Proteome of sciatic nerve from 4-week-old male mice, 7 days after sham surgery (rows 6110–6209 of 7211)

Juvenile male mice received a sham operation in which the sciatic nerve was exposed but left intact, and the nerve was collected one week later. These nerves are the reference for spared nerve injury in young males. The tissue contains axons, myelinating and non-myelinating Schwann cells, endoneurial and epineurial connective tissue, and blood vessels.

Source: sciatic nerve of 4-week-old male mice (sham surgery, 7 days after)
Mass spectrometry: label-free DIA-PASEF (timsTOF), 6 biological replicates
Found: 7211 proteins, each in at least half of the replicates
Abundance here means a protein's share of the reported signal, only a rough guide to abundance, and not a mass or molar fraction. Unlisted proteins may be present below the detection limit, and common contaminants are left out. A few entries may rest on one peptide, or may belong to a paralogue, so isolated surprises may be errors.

Pre-mRNA-processing factor 39 (Prpf39): 7.6 ppm; Troponin C, slow skeletal and cardiac muscles (Tnnc1): 7.6 ppm, detected in 3 of 6; N-acetylgalactosaminyltransferase 7 (Galnt7): 7.6 ppm; Zinc transporter ZIP10 (Slc39a10): 7.6 ppm; Cytoplasmic polyadenylation element-binding protein 2 (Cpeb2): 7.6 ppm; Small ribosomal subunit protein uS12m (Mrps12): 7.6 ppm; Neurosecretory protein VGF (Vgf): 7.6 ppm; Protein phosphatase 1M (Ppm1m): 7.6 ppm, detected in 4 of 6; Mitochondrial import inner membrane translocase subunit Tim8 A (Timm8a1/Timm8a2): 7.6 ppm, detected in 5 of 6; Glycylpeptide N-tetradecanoyltransferase 2 (Nmt2): 7.5 ppm; Dehydrogenase/reductase SDR family member 11 (Dhrs11): 7.5 ppm; Plasma alpha-L-fucosidase (Fuca2): 7.5 ppm, detected in 5 of 6; Integrator complex subunit 7 (Ints7): 7.5 ppm; E3 ubiquitin-protein transferase MAEA (Maea): 7.5 ppm, detected in 5 of 6; Glutamyl-tRNA(Gln) amidotransferase subunit B, mitochondrial (Gatb): 7.5 ppm, detected in 5 of 6; ATP-dependent DNA helicase DDX31 (Ddx31): 7.5 ppm; Nuclear receptor-binding factor 2 (Nrbf2): 7.5 ppm; L-aminoadipate-semialdehyde dehydrogenase-phosphopantetheinyl transferase (Aasdhppt): 7.5 ppm, detected in 5 of 6.
RNA N(6)-adenosine-methyltransferase METTL16 (Mettl16): 7.5 ppm; Transmembrane protein 53 (Tmem53): 7.5 ppm, detected in 5 of 6; Bile salt export pump (Abcb11): 7.5 ppm; Immunoglobulin kappa chain variable 9-120 (Igkv9-120): 7.5 ppm; Queuine tRNA-ribosyltransferase accessory subunit 2 (Qtrt2): 7.5 ppm; Dolichyl pyrophosphate Glc1Man9GlcNAc2 alpha-1,3-glucosyltransferase (Alg8): 7.5 ppm; Rho GTPase-activating protein 27 (Arhgap27): 7.5 ppm, detected in 4 of 6; Aspartate--tRNA ligase, mitochondrial (Dars2): 7.5 ppm; Transmembrane protein 161A (Tmem161a): 7.5 ppm, detected in 3 of 6; Glycosylphosphatidylinositol-anchored high density lipoprotein-binding protein 1 (Gpihbp1): 7.5 ppm, detected in 5 of 6; Actin-binding LIM protein 3 (Ablim3): 7.4 ppm; Peptidyl-prolyl cis-trans isomerase-like 4 (Ppil4): 7.4 ppm, detected in 4 of 6; Ubiquitin carboxyl-terminal hydrolase CYLD (Cyld): 7.4 ppm; Dimethyladenosine transferase (Dimt1): 7.4 ppm; FXYD domain-containing ion transport regulator 3 (Fxyd3): 7.4 ppm; Transcription initiation factor TFIID subunit 12 (Taf12): 7.4 ppm, detected in 5 of 6; High affinity copper uptake protein 1 (Slc31a1): 7.4 ppm, detected in 5 of 6; TRAF-type zinc finger domain-containing protein 1 (Trafd1): 7.4 ppm.
Plasminogen activator inhibitor 2, macrophage (Serpinb2): 7.4 ppm, detected in 4 of 6; Zinc finger CCHC domain-containing protein 10 (Zcchc10): 7.4 ppm, detected in 4 of 6; D-glucuronyl C5-epimerase (Glce): 7.4 ppm; GPI-anchor transamidase component PIGU (Pigu): 7.4 ppm; Synaptotagmin-1 (Syt1): 7.4 ppm; Kelch domain-containing protein 4 (Klhdc4): 7.4 ppm; Nuclear factor of activated T-cells 5 (Nfat5): 7.4 ppm, detected in 5 of 6; Ribonuclease P protein subunit p30 (Rpp30): 7.4 ppm; REST corepressor 1 (Rcor1): 7.4 ppm; Plexin-A3 (Plxna3): 7.4 ppm; UDP-glucuronic acid decarboxylase 1 (Uxs1): 7.4 ppm; Zinc fingers and homeoboxes protein 3 (Zhx3): 7.4 ppm, detected in 5 of 6; 8-oxo-dGDP phosphatase NUDT18 (Nudt18): 7.4 ppm; Large neutral amino acids transporter small subunit 2 (Slc7a8): 7.4 ppm; BDNF/NT-3 growth factors receptor (Ntrk2): 7.4 ppm, detected in 5 of 6; Serine/threonine-protein phosphatase 6 regulatory ankyrin repeat subunit A (Ankrd28): 7.4 ppm; Hydroxyacid-oxoacid transhydrogenase, mitochondrial (Adhfe1): 7.4 ppm, detected in 4 of 6; Krueppel-like factor 13 (Klf13): 7.4 ppm.
Phosphorylase b kinase regulatory subunit alpha, skeletal muscle isoform (Phka1): 7.4 ppm, detected in 5 of 6; Coiled-coil domain-containing protein 186 (Ccdc186): 7.4 ppm, detected in 4 of 6; cAMP-dependent protein kinase catalytic subunit PRKX (Prkx): 7.3 ppm; Sorting nexin-13 (Snx13): 7.3 ppm; Transmembrane protein 40 (Tmem40): 7.3 ppm; TNF receptor-associated factor 3 (Traf3): 7.3 ppm, detected in 4 of 6; Connector enhancer of kinase suppressor of ras 2 (Cnksr2): 7.3 ppm, detected in 5 of 6; Atypical chemokine receptor 1 (Ackr1): 7.3 ppm; Ribosome biogenesis protein BOP1 (Bop1): 7.3 ppm, detected in 5 of 6; Large ribosomal subunit protein bL17m (Mrpl17): 7.3 ppm; Carbohydrate sulfotransferase 12 (Chst12): 7.3 ppm, detected in 5 of 6; Poly(ADP-ribose) glycohydrolase (Parg): 7.3 ppm, detected in 5 of 6; ATP-binding cassette sub-family C member 9 (Abcc9): 7.3 ppm, detected in 3 of 6; Keratin, type II cytoskeletal 7 (Krt7): 7.3 ppm, detected in 5 of 6; F-box only protein 38 (Fbxo38): 7.3 ppm; Histone-lysine N-methyltransferase Smyd1 (Smyd1): 7.3 ppm, detected in 3 of 6; Podocalyxin (Podxl): 7.3 ppm; Cytosolic iron-sulfur assembly component 2B (Ciao2b): 7.3 ppm, detected in 3 of 6.
Arginine/serine-rich protein 1 (Rsrp1): 7.3 ppm; Sprouty-related, EVH1 domain-containing protein 1 (Spred1): 7.3 ppm; Spermatogenesis-associated serine-rich protein 2 (Spats2): 7.2 ppm; Pre-B-cell leukemia transcription factor 1 (Pbx1): 7.2 ppm; Cytochrome P450 4F3 (Cyp4f3): 7.2 ppm, detected in 5 of 6; Cystin-1 (Cys1): 7.2 ppm, detected in 5 of 6; Bromodomain-containing protein 2 (Brd2): 7.2 ppm; BET1-like protein (Bet1l): 7.2 ppm; Band 4.1-like protein 5 (Epb41l5): 7.2 ppm, detected in 5 of 6; GAS2-like protein 1 (Gas2l1): 7.2 ppm; Myocyte-specific enhancer factor 2A (Mef2a/Mef2c/Mef2d): 7.2 ppm, detected in 5 of 6; T-complex protein 11-like protein 2 (Tcp11l2): 7.2 ppm, detected in 5 of 6; GPN-loop GTPase 3 (Gpn3): 7.2 ppm, detected in 5 of 6; Phosphatase and actin regulator 4 (Phactr4): 7.2 ppm; Protein FAM3A (Fam3a): 7.2 ppm; Xyloside xylosyltransferase 1 (Xxylt1): 7.2 ppm, detected in 5 of 6; Histone-lysine N-methyltransferase 2A (Kmt2a): 7.2 ppm, detected in 3 of 6; UDP-galactose translocator (Slc35a2): 7.2 ppm, detected in 4 of 6.
Guanosine-3',5'-bis(diphosphate) 3'-pyrophosphohydrolase MESH1 (Hddc3): 7.2 ppm; E3 ubiquitin-protein ligase XIAP (Xiap): 7.2 ppm; Mini-chromosome maintenance complex-binding protein (Mcmbp): 7.2 ppm; Inactive carboxypeptidase-like protein X2 (Cpxm2): 7.2 ppm; Transmembrane 7 superfamily member 3 (Tm7sf3): 7.2 ppm, detected in 4 of 6; Homer protein homolog 1 (Homer1): 7.2 ppm, detected in 4 of 6; Cell death-inducing p53-target protein 1 (Cdip1): 7.1 ppm, detected in 4 of 6; LRRN4 C-terminal-like protein (Lrrn4cl): 7.1 ppm, detected in 5 of 6; Histidine--tRNA ligase, mitochondrial (Hars2): 7.1 ppm; Nuclear receptor 2C2-associated protein (Nr2c2ap): 7.1 ppm, detected in 5 of 6.